# Effect of adding the ZBTB11 degrader JWJ-01-306 to sotorasib in human pancreatic cancer cells at 3 days

Human pancreatic ductal adenocarcinoma cells were treated for 3 days with the KRAS G12C inhibitor sotorasib, either alone or together with JWJ-01-306, a molecular glue degrader of ZBTB11. ZBTB11 is a transcription factor for mitoribosome and electron transport chain genes. This comparison isolates what the degrader adds on top of KRAS inhibition, which pushes cells towards oxidative metabolism.

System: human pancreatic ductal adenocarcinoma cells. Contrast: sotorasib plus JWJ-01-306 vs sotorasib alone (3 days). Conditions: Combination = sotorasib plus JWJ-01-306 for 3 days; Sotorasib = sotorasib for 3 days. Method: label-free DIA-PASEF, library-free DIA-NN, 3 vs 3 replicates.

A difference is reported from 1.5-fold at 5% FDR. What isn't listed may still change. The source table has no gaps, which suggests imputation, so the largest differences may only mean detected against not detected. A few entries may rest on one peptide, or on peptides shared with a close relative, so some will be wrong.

Of 6699 proteins tested, 73 were higher and 41 lower in “Combination” than in “Sotorasib”.

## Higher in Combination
symbol,fold
MPV17L2,3.5×
SFN,3×
CDA,2.5×
ORMDL2,2.4×
PRXL2A,2.3×
PPP1R13L,2.3×
PRR12,2.3×
ALDOC,2.2×
SCD,2.1×
DHCR7,2.1×
DDTL/DDT,2.1×
CENPM,2.1×
ACSL1,2.1×
MROH1,2×
FASN,2×
SCARB1,2×
NIBAN1,2×
TMEM41B,1.9×
NHSL1,1.9×
EMC9,1.9×
FKBP7,1.9×
FDPS,1.9×
FDFT1,1.9×
ISG15,1.9×
KLK6,1.8×
PRPS1L1/PRPS1,1.8×
SLC2A6,1.8×
IDI1,1.8×
CLN3,1.7×
IFIT2,1.7×
KYAT1,1.7×
ALG13,1.7×
TTC39A,1.7×
CYP1B1,1.7×
NEU1,1.7×
FKBP14,1.7×
LRRC20,1.7×
RAB33B,1.7×
SLC17A5,1.7×
LPIN1,1.7×
TMEM167A,1.6×
SULT1A1,1.6×
SFT2D2,1.6×
DHCR24,1.6×
PNPLA2,1.6×
ACACA,1.6×
LMBRD2,1.6×
OASL,1.6×
CTSD,1.6×
ERG28,1.6×
C16orf87,1.6×
IDH1,1.6×
TPST1,1.6×
SOD2,1.6×
CYP51A1,1.6×
ACSL4/ACSL3,1.5×
LSS,1.5×
PBXIP1,1.5×
MICALL1,1.5×
S100A3,1.5×
C1S,1.5×
RAB18,1.5×
ACTMAP,1.5×
CLU,1.5×
PTGDS,1.5×
ABHD5,1.5×
UAP1L1,1.5×
PHGDH,1.5×
QPCTL,1.5×
LPCAT3,1.5×
CTH,1.5×
AKR1A1,1.5×
PLEKHA3,1.5×

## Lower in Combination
gene,fold
WIZ,9.1×
TMEM230,6.1×
ZFP91,5.9×
ZBTB21,3.5×
SYVN1,3.1×
ZMYM2,3×
LPP,2.6×
SCPEP1,2.5×
IFITM3,2.4×
LPXN,2.2×
MCRIP2,2.1×
ZBTB11,2×
ZNF644,1.9×
COQ3,1.9×
SSBP3,1.9×
TRIM14,1.8×
THAP4,1.8×
EHMT2,1.7×
COX7A2L,1.7×
REPIN1,1.7×
PPIL4,1.7×
TRIP6,1.7×
SELENOH,1.7×
SIDT2,1.7×
MTFMT,1.7×
BNIP3L,1.6×
TSPAN14,1.6×
ATF7,1.6×
METTL15,1.6×
COX6C,1.6×
KRT8/VIM,1.6×
RSAD1,1.6×
MLYCD,1.6×
ACAD10,1.6×
NFU1,1.6×
CDC42EP3,1.6×
PIMREG,1.5×
VWA8,1.5×
MVP,1.5×
METTL8,1.5×
TK2,1.5×

Enzymes of sterol and fatty acid synthesis rise, including FASN, SCD, FDPS, FDFT1 and DHCR7, together with ACSL1. The zinc finger proteins WIZ, ZFP91, ZBTB21 and ZMYM2 fall along with ZBTB11; ZFP91 and WIZ are known substrates of cereblon-based glues, so these losses may reflect the compound's wider substrate range.